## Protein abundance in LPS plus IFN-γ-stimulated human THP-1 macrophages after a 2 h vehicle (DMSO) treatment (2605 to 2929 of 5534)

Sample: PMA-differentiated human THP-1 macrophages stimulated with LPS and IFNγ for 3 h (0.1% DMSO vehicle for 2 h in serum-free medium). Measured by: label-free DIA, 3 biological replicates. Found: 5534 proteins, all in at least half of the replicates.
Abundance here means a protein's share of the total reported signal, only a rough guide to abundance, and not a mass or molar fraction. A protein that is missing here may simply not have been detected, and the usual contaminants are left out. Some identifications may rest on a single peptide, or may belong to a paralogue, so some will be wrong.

| Symbol | Protein name | Share (ppm) |
| --- | --- | --- |
| ARHGAP27 | Rho GTPase-activating protein 27 | 30 |
| WDR33 | pre-mRNA 3' end processing protein WDR33 | 30 |
| RFTN1 | Raftlin | 30 |
| CCL8 | C-C motif chemokine 8 | 30 |
| ARFGEF1 | Brefeldin A-inhibited guanine nucleotide-exchange protein 1 | 30 |
| PIGK | GPI-anchor transamidase | 30 |
| FAM114A2 | Protein FAM114A2 | 30 |
| NDUFA7 | NADH dehydrogenase [ubiquinone] 1 alpha subcomplex subunit 7 | 30 |
| TYMS | Thymidylate synthase | 30 |
| NBAS | NBAS subunit of NRZ tethering complex | 30 |
| GNAS | Guanine nucleotide-binding protein G(s) subunit alpha isoforms short | 30 |
| NRBP1 | Nuclear receptor-binding protein | 30 |
| PET100 | Protein PET100 homolog, mitochondrial | 30 |
| TRIAP1 | TP53-regulated inhibitor of apoptosis 1 | 30 |
| AKAP8 | A-kinase anchor protein 8 | 30 |
| OXA1L | Mitochondrial inner membrane protein OXA1L | 30 |
| PTER | N-acetyltaurine hydrolase | 30 |
| SGSH | N-sulphoglucosamine sulphohydrolase | 30 |
| MRPS14 | Small ribosomal subunit protein uS14m | 30 |
| RRP9 | U3 small nucleolar RNA-interacting protein 2 | 30 |
| FAM162A | Protein FAM162A | 30 |
| SUGP2 | SURP and G-patch domain-containing protein 2 | 30 |
| NEK7 | Serine/threonine-protein kinase Nek7 | 30 |
| GNB4 | Guanine nucleotide-binding protein subunit beta-4 | 30 |
| GABARAPL2 | Gamma-aminobutyric acid receptor-associated protein-like 2 | 30 |
| ANKFY1 | Rabankyrin-5 | 30 |
| TKFC | Triokinase/FMN cyclase | 30 |
| FAR1 | Fatty acyl-CoA reductase 1 | 30 |
| AGL | Glycogen debranching enzyme | 30 |
| PSTPIP2 | Proline-serine-threonine phosphatase-interacting protein 2 | 30 |
| LRRC57 | Leucine-rich repeat-containing protein 57 | 30 |
| CYTH4 | Cytohesin-4 | 30 |
| CARM1 | Histone-arginine methyltransferase CARM1 | 30 |
| PARP4 | Protein mono-ADP-ribosyltransferase PARP4 | 30 |
| WASHC5 | WASH complex subunit 5 | 30 |
| HDAC4 | Histone deacetylase 4 | 30 |
| NTAN1 | Protein N-terminal asparagine amidohydrolase | 30 |
| TNPO3 | Transportin-3 | 30 |
| UTP3 | Something about silencing protein 10 | 30 |
| SLC37A2 | Glucose-6-phosphate exchanger SLC37A2 | 30 |
| NBN | Nibrin | 30 |
| TMEM245 | Transmembrane protein 245 | 30 |
| PREX1 | Phosphatidylinositol 3,4,5-trisphosphate-dependent Rac exchanger 1 protein | 30 |
| BRD2 | Bromodomain-containing protein 2 | 30 |
| XAB2 | Pre-mRNA-splicing factor SYF1 | 29 |
| GOPC | Golgi-associated PDZ and coiled-coil motif-containing protein | 29 |
| CEBPA | CCAAT/enhancer-binding protein alpha | 29 |
| PPM1B | Protein phosphatase 1B | 29 |
| GOLGA3 | Golgin subfamily A member 3 | 29 |
| PTCD3 | Small ribosomal subunit protein mS39 | 29 |
| SSNA1 | Microtubule nucleation factor SSNA1 | 29 |
| UQCRH | Cytochrome b-c1 complex subunit 6, mitochondrial | 29 |
| NOC3L | Nucleolar complex protein 3 homolog | 29 |
| RCOR1 | REST corepressor 1 | 29 |
| EIF4G3 | Eukaryotic translation initiation factor 4 gamma 3 | 29 |
| ARRB2 | Beta-arrestin-2 | 29 |
| CKS1B | Cyclin-dependent kinases regulatory subunit 1 | 29 |
| KAT7 | Histone acetyltransferase KAT7 | 29 |
| MIA2 | Melanoma inhibitory activity protein 2 | 29 |
| ARL2 | ADP-ribosylation factor-like protein 2 | 29 |
| CDS2 | Phosphatidate cytidylyltransferase 2 | 29 |
| SCLY | Selenocysteine lyase | 29 |
| BRK1 | Protein BRICK1 | 29 |
| ISOC2 | Isochorismatase domain-containing protein 2 | 29 |
| ARMC10 | Armadillo repeat-containing protein 10 | 29 |
| ELOA | Elongin-A | 29 |
| MT-ATP6 | ATP synthase F(0) complex subunit a | 29 |
| LMF2 | Lipase maturation factor 2 | 29 |
| MOSPD2 | Motile sperm domain-containing protein 2 | 29 |
| MEN1 | Menin | 29 |
| NSMAF | Protein FAN | 29 |
| KRI1 | Protein KRI1 homolog | 29 |
| TDRD7 | Tudor domain-containing protein 7 | 29 |
| NDOR1 | NADPH-dependent diflavin oxidoreductase 1 | 29 |
| DDX19A | ATP-dependent RNA helicase DDX19A | 29 |
| RAB33B | Ras-related protein Rab-33B | 29 |
| NUB1 | NEDD8 ultimate buster 1 | 29 |
| CLCC1 | Chloride channel CLIC-like protein 1 | 29 |
| CRELD1 | Protein disulfide isomerase CRELD1 | 29 |
| AHCTF1 | Protein ELYS | 29 |
| DNAJC1 | DnaJ homolog subfamily C member 1 | 29 |
| HOOK3 | Protein Hook homolog 3 | 28 |
| CCDC88B | Coiled-coil domain-containing protein 88B | 28 |
| MRPL28 | Large ribosomal subunit protein bL28m | 28 |
| SAMD9L | Sterile alpha motif domain-containing protein 9-like | 28 |
| SZRD1 | SUZ RNA-binding domain-containing | 28 |
| RNMT | mRNA cap guanine-N(7) methyltransferase | 28 |
| UBR7 | Putative E3 ubiquitin-protein ligase UBR7 | 28 |
| LIPA | Lysosomal acid lipase/cholesteryl ester hydrolase | 28 |
| CD9 | CD9 antigen | 28 |
| ARHGEF7 | Rho guanine nucleotide exchange factor 7 | 28 |
| SIAE | Sialate O-acetylesterase | 28 |
| CASP8 | Caspase-8 | 28 |
| PWP1 | Periodic tryptophan protein 1 homolog | 28 |
| KDM3B | Lysine-specific demethylase 3B | 28 |
| MRPL48 | Large ribosomal subunit protein mL48 | 28 |
| GEMIN5 | Gem-associated protein 5 | 28 |
| ARHGAP30 | Rho GTPase-activating protein 30 | 28 |
| EHHADH | Peroxisomal bifunctional enzyme | 28 |
| IAH1 | Isoamyl acetate-hydrolyzing esterase 1 homolog | 28 |
| MYCBP2 | E3 ubiquitin-protein ligase MYCBP2 | 28 |
| PSMG2 | Proteasome assembly chaperone 2 | 28 |
| VPS72 | Vacuolar protein sorting-associated protein 72 homolog | 28 |
| NOSIP | Nitric oxide synthase-interacting protein | 28 |
| YBX3 | Y-box-binding protein 3 | 28 |
| ATG2B | Autophagy-related protein 2 homolog B | 28 |
| CYBC1 | Cytochrome b-245 chaperone 1 | 28 |
| GNPAT | Dihydroxyacetone phosphate acyltransferase | 28 |
| DDX49 | Probable ATP-dependent RNA helicase DDX49 | 28 |
| IRAG2 | Inositol 1,4,5-triphosphate receptor associated 2 | 28 |
| ERLEC1 | Endoplasmic reticulum lectin 1 | 28 |
| CCDC9 | Coiled-coil domain-containing protein 9 | 28 |
| RSRC2 | Arginine/serine-rich coiled-coil protein 2 | 28 |
| MAP2K3 | Dual specificity mitogen-activated protein kinase kinase 3 | 28 |
| PTPRE | Receptor-type tyrosine-protein phosphatase epsilon | 28 |
| MECR | Enoyl-[acyl-carrier-protein] reductase, mitochondrial | 28 |
| HEATR5B | HEAT repeat-containing protein 5B | 28 |
| SLC25A19 | Mitochondrial thiamine pyrophosphate carrier | 28 |
| AQR | RNA helicase aquarius | 28 |
| HGH1 | Protein HGH1 homolog | 28 |
| ACYP1 | Acylphosphatase-1 | 28 |
| ZNF512 | Zinc finger protein 512 | 28 |
| SPPL2A | Signal peptide peptidase-like 2A | 28 |
| GPN1 | GPN-loop GTPase 1 | 28 |
| GHDC | GH3 domain-containing protein | 28 |
| RARS2 | Probable arginine--tRNA ligase, mitochondrial | 28 |
| RGS19 | Regulator of G-protein signaling 19 | 28 |
| CTR9 | RNA polymerase-associated protein CTR9 homolog | 28 |
| ATL2 | Atlastin-2 | 28 |
| SSH3 | Protein phosphatase Slingshot homolog 3 | 28 |
| NCK1 | SH2/SH3 adapter protein NCK1 | 28 |
| ANKRD13A | Ankyrin repeat domain-containing protein 13A | 28 |
| OSBPL9 | Oxysterol-binding protein-related protein 9 | 27 |
| POU2F1 | POU domain, class 2, transcription factor 1 | 27 |
| FRY | Protein furry homolog | 27 |
| XRCC4 | DNA repair protein XRCC4 | 27 |
| MORF4L1 | Mortality factor 4-like protein 1 | 27 |
| HTRA2 | Serine protease HTRA2, mitochondrial | 27 |
| TOE1 | Target of EGR1 protein 1 | 27 |
| TMBIM6 | Bax inhibitor 1 | 27 |
| CAMSAP1 | Calmodulin-regulated spectrin-associated protein 1 | 27 |
| CDK2 | Cyclin-dependent kinase 2 | 27 |
| HEATR3 | HEAT repeat-containing protein 3 | 27 |
| GLCCI1 | Glucocorticoid-induced transcript 1 protein | 27 |
| ERGIC2 | Endoplasmic reticulum-Golgi intermediate compartment protein 2 | 27 |
| NSA2 | Ribosome biogenesis protein NSA2 homolog | 27 |
| CCDC59 | Thyroid transcription factor 1-associated protein 26 | 27 |
| WDR91 | WD repeat-containing protein 91 | 27 |
| TRABD | TraB domain-containing protein | 27 |
| LEMD3 | Inner nuclear membrane protein Man1 | 27 |
| GALT | Galactose-1-phosphate uridylyltransferase | 27 |
| SLC25A40 | Mitochondrial glutathione transporter SLC25A40 | 27 |
| PIK3R1 | Phosphatidylinositol 3-kinase regulatory subunit alpha | 27 |
| ASCC3 | Activating signal cointegrator 1 complex subunit 3 | 27 |
| SLC1A4 | Neutral amino acid transporter A | 27 |
| LSS | Lanosterol synthase | 27 |
| DRG2 | Developmentally-regulated GTP-binding protein 2 | 27 |
| PPP1R2 | Protein phosphatase inhibitor 2 | 27 |
| CCZ1B/CCZ1 | Vacuolar fusion protein CCZ1 homolog B | 27 |
| ATG12 | Ubiquitin-like protein ATG12 | 27 |
| RSF1 | Remodeling and spacing factor 1 | 27 |
| GABPA | GA-binding protein alpha chain | 27 |
| RFC5 | Replication factor C subunit 5 | 27 |
| COMMD10 | COMM domain-containing protein 10 | 27 |
| ZC3H7B | Zinc finger CCCH domain-containing protein 7B | 27 |
| DDX56 | Probable ATP-dependent RNA helicase DDX56 | 27 |
| ZCCHC8 | Zinc finger CCHC domain-containing protein 8 | 27 |
| NDUFA12 | NADH dehydrogenase [ubiquinone] 1 alpha subcomplex subunit 12 | 27 |
| LRRC8C | Volume-regulated anion channel subunit LRRC8C | 27 |
| NPM3 | Nucleoplasmin-3 | 27 |
| DDAH1 | N(G),N(G)-dimethylarginine dimethylaminohydrolase 1 | 27 |
| NDUFA1 | NADH dehydrogenase [ubiquinone] 1 alpha subcomplex subunit 1 | 27 |
| CDC23 | Cell division cycle protein 23 homolog | 27 |
| HS1BP3 | HCLS1-binding protein 3 | 27 |
| RASSF5 | Ras association domain-containing protein 5 | 27 |
| PTGS2 | Prostaglandin G/H synthase 2 | 27 |
| TRAM1 | Translocating chain-associated membrane protein 1 | 27 |
| MRPS33 | Small ribosomal subunit protein mS33 | 27 |
| NFU1 | NFU1 iron-sulfur cluster scaffold homolog, mitochondrial | 27 |
| NDUFAF2 | NADH dehydrogenase [ubiquinone] 1 alpha subcomplex assembly factor 2 | 27 |
| NDUFS7 | NADH dehydrogenase [ubiquinone] iron-sulfur protein 7, mitochondrial | 27 |
| MRC2 | C-type mannose receptor 2 | 27 |
| CLCN7 | H(+)/Cl(-) exchange transporter 7 | 27 |
| APOO | MICOS complex subunit MIC26 | 27 |
| DDX60 | Probable ATP-dependent RNA helicase DDX60 | 26 |
| MRPS17 | Small ribosomal subunit protein uS17m | 26 |
| CCDC25 | Coiled-coil domain-containing protein 25 | 26 |
| UQCC6 | Ubiquinol-cytochrome c reductase complex assembly factor 6 | 26 |
| MMP9 | Matrix metalloproteinase-9 | 26 |
| RIPK2 | Receptor-interacting serine/threonine-protein kinase 2 | 26 |
| DCTN5 | Dynactin subunit 5 | 26 |
| PARN | Poly(A)-specific ribonuclease PARN | 26 |
| POM121 | Nuclear envelope pore membrane protein POM 121 | 26 |
| ISG20L2 | Interferon-stimulated 20 kDa exonuclease-like 2 | 26 |
| THBD | Thrombomodulin | 26 |
| TPRKB | EKC/KEOPS complex subunit TPRKB | 26 |
| MRPL42 | Large ribosomal subunit protein mL42 | 26 |
| ANKLE2 | Ankyrin repeat and LEM domain-containing protein 2 | 26 |
| PANX1 | Pannexin-1 | 26 |
| DICER1 | Endoribonuclease Dicer | 26 |
| PLCB3 | 1-phosphatidylinositol 4,5-bisphosphate phosphodiesterase beta-3 | 26 |
| WASHC3 | WASH complex subunit 3 | 26 |
| UBE2H | Ubiquitin-conjugating enzyme E2 H | 26 |
| CRYBB1 | Beta-crystallin B1 | 26 |
| DERL1 | Derlin-1 | 26 |
| CYP20A1 | Cytochrome P450 20A1 | 26 |
| PATL1 | Protein PAT1 homolog 1 | 26 |
| CD82 | CD82 antigen | 26 |
| NAA25 | N-alpha-acetyltransferase 25, NatB auxiliary subunit | 26 |
| MCAT | Malonyl-CoA-acyl carrier protein transacylase, mitochondrial | 26 |
| PIR | Pirin | 26 |
| TRADD | Tumor necrosis factor receptor type 1-associated DEATH domain protein | 26 |
| RNASEH2C | Ribonuclease H2 subunit C | 26 |
| RNASEL | 2-5A-dependent ribonuclease | 26 |
| RING1 | E3 ubiquitin-protein ligase RING1 | 26 |
| LEO1 | RNA polymerase-associated protein LEO1 | 26 |
| DNAJB14 | DnaJ homolog subfamily B member 14 | 26 |
| EHBP1L1 | EH domain-binding protein 1-like protein 1 | 26 |
| OGFRL1 | Opioid growth factor receptor-like protein 1 | 26 |
| GAK | Cyclin-G-associated kinase | 26 |
| SLC30A7 | Zinc transporter 7 | 26 |
| WDR44 | WD repeat-containing protein 44 | 26 |
| DENND4A | C-myc promoter-binding protein | 26 |
| SLC25A20 | Mitochondrial carnitine/acylcarnitine carrier protein | 26 |
| MPHOSPH8 | M-phase phosphoprotein 8 | 26 |
| BYSL | Bystin | 26 |
| NGLY1 | Peptide-N(4)-(N-acetyl-beta-glucosaminyl)asparagine amidase | 26 |
| ZNF787 | Zinc finger protein 787 | 25 |
| BCAP29 | B-cell receptor-associated protein 29 | 25 |
| SMARCA4 | SWI/SNF-related matrix-associated actin-dependent regulator of chromatin subfamily A member 4 | 25 |
| STAMBP | STAM-binding protein | 25 |
| ZNF691 | Zinc finger protein 691 | 25 |
| DPH5 | Diphthine methyl ester synthase | 25 |
| CRAT | Carnitine O-acetyltransferase | 25 |
| PHRF1 | PHD and RING finger domain-containing protein 1 | 25 |
| B4GALT1 | Beta-1,4-galactosyltransferase 1 | 25 |
| UBAP2 | Ubiquitin-associated protein 2 | 25 |
| SATB2 | DNA-binding protein SATB2 | 25 |
| WDR3 | WD repeat-containing protein 3 | 25 |
| CD274 | Programmed cell death 1 ligand 1 | 25 |
| DNAJC13 | DnaJ homolog subfamily C member 13 | 25 |
| RAB4A | Ras-related protein Rab-4A | 25 |
| COMMD4 | COMM domain-containing protein 4 | 25 |
| SDHAF2 | Succinate dehydrogenase assembly factor 2, mitochondrial | 25 |
| TBCD | Tubulin-specific chaperone D | 25 |
| STAT2 | Signal transducer and activator of transcription 2 | 25 |
| STK39 | STE20/SPS1-related proline-alanine-rich protein kinase | 25 |
| IDE | Insulin-degrading enzyme | 25 |
| SELENOT | Thioredoxin reductase-like selenoprotein T | 25 |
| PIN1 | Peptidyl-prolyl cis-trans isomerase NIMA-interacting 1 | 25 |
| NSFL1C | NSFL1 cofactor p47 | 25 |
| MEFV | Pyrin | 25 |
| EGLN1 | Egl nine homolog 1 | 25 |
| NT5DC1 | 5'-nucleotidase domain-containing protein 1 | 25 |
| MAFB | Transcription factor MafB | 25 |
| IRAK4 | Interleukin-1 receptor-associated kinase 4 | 25 |
| KDM1A | Lysine-specific histone demethylase 1A | 25 |
| POGZ | Pogo transposable element with ZNF domain | 25 |
| RBM19 | Probable RNA-binding protein 19 | 25 |
| GOT1 | Aspartate aminotransferase, cytoplasmic | 25 |
| FNTB | Protein farnesyltransferase subunit beta | 25 |
| PLEKHF2 | Pleckstrin homology domain-containing family F member 2 | 25 |
| RPRD2 | Regulation of nuclear pre-mRNA domain-containing protein 2 | 25 |
| TBC1D13 | TBC1 domain family member 13 | 25 |
| MRPL23 | Large ribosomal subunit protein uL23m | 25 |
| SNAPIN | SNARE-associated protein Snapin | 25 |
| PCYT2 | Ethanolamine-phosphate cytidylyltransferase | 25 |
| RPP30 | Ribonuclease P protein subunit p30 | 25 |
| DNAJC16 | DnaJ homolog subfamily C member 16 | 25 |
| VPS37A | Vacuolar protein sorting-associated protein 37A | 25 |
| SLC30A9 | Proton-coupled zinc antiporter SLC30A9, mitochondrial | 25 |
| C3 | Complement C3 | 25 |
| PDP1 | [Pyruvate dehydrogenase [acetyl-transferring]]-phosphatase 1, mitochondrial | 25 |
| NCAPG2 | Condensin-2 complex subunit G2 | 25 |
| ACTR10 | Actin-related protein 10 | 25 |
| COMMD3 | COMM domain-containing protein 3 | 25 |
| SEC24A | Protein transport protein Sec24A | 25 |
| PPP4R3A | Serine/threonine-protein phosphatase 4 regulatory subunit 3A | 25 |
| ADAP1 | Arf-GAP with dual PH domain-containing protein 1 | 25 |
| NIF3L1 | NIF3-like protein 1 | 25 |
| DNTTIP1 | Deoxynucleotidyltransferase terminal-interacting protein 1 | 25 |
| ICMT | Protein-S-isoprenylcysteine O-methyltransferase | 25 |
| MRPS11 | Small ribosomal subunit protein uS11m | 25 |
| HAX1 | HCLS1-associated protein X-1 | 25 |
| PXN | Paxillin | 25 |
| MFSD2A | Sodium-dependent lysophosphatidylcholine symporter 1 | 25 |
| B3GAT3 | Galactosylgalactosylxylosylprotein 3-beta-glucuronosyltransferase 3 | 25 |
| FCHO2 | F-BAR domain only protein 2 | 25 |
| PPP2R1B | Serine/threonine-protein phosphatase 2A 65 kDa regulatory subunit A beta isoform | 25 |
| FAHD1 | Oxaloacetate tautomerase FAHD1, mitochondrial | 25 |
| INTS7 | Integrator complex subunit 7 | 25 |
| GGA2 | ADP-ribosylation factor-binding protein GGA2 | 25 |
| TNRC6B | Trinucleotide repeat-containing gene 6B protein | 25 |
| SUZ12 | Polycomb protein SUZ12 | 25 |
| STRN3 | Striatin-3 | 25 |
| ADAM17 | Disintegrin and metalloproteinase domain-containing protein 17 | 25 |
| PELO | Protein pelota homolog | 25 |
| AKAP1 | A-kinase anchor protein 1, mitochondrial | 25 |
| ASCC1 | Activating signal cointegrator 1 complex subunit 1 | 25 |
| YIPF4 | Protein YIPF4 | 25 |
| CPNE8 | Copine-8 | 24 |
| BLOC1S1 | Biogenesis of lysosome-related organelles complex 1 subunit 1 | 24 |
| SYPL1 | Synaptophysin-like protein 1 | 24 |
| PSPH | Phosphoserine phosphatase | 24 |
| VIRMA | Protein virilizer homolog | 24 |
| EHMT2 | Histone-lysine N-methyltransferase EHMT2 | 24 |
| LAMP3 | Lysosome-associated membrane glycoprotein 3 | 24 |
| FOXRED1 | FAD-dependent oxidoreductase domain-containing protein 1 | 24 |
| EEPD1 | Endonuclease/exonuclease/phosphatase family domain-containing protein 1 | 24 |
| PPP1R10 | Serine/threonine-protein phosphatase 1 regulatory subunit 10 | 24 |
| JMJD6 | Bifunctional arginine demethylase and lysyl-hydroxylase JMJD6 | 24 |
| BUD31 | Protein BUD31 homolog | 24 |
| CREG1 | Protein CREG1 | 24 |
| MTR | Methionine synthase | 24 |
| SLC27A4 | Long-chain fatty acid transport protein 4 | 24 |
| NUDT1 | Oxidized purine nucleoside triphosphate hydrolase | 24 |
| RGS10 | Regulator of G-protein signaling 10 | 24 |
| DUSP23 | Dual specificity protein phosphatase 23 | 24 |
| ZNRF2 | E3 ubiquitin-protein ligase ZNRF2 | 24 |
| DAP | Death-associated protein 1 | 24 |
| MYOF | Myoferlin | 24 |
| SLFN11 | Schlafen family member 11 | 24 |
| PRPF39 | Pre-mRNA-processing factor 39 | 24 |
| PCCA | Propionyl-CoA carboxylase alpha chain, mitochondrial | 24 |
| MRPL51 | Large ribosomal subunit protein mL51 | 24 |